## CG4593-RA – CG4593, isoform A, Drosophila melanogaster

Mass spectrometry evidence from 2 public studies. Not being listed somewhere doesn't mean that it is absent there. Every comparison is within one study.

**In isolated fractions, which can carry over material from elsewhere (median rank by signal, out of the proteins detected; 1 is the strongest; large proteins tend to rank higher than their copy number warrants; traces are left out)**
  L2-4 cells, soluble nuclear extract: rank 1000 of 3800 (1 study)

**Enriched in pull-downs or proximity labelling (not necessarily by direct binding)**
  cytosolic V5-TurboID vs lacZ without TurboID — NeutrAvidin pull-downs of biotinylated proteins from fat body of Drosophila melanogaster larvae 6 h after wing imaginal disc ablation — 34-fold (n=3)
  cytosolic V5-TurboID vs lacZ without TurboID — NeutrAvidin pull-downs of biotinylated proteins from fat body of Drosophila melanogaster larvae 0 h after wing imaginal disc ablation — 16-fold (n=3)
  cytosolic V5-TurboID vs lacZ without TurboID — NeutrAvidin pull-downs of biotinylated proteins from fat body of non-ablated Drosophila melanogaster larvae, sampled at the 0 h time point — quantified only in cytosolic V5-TurboID (n=3)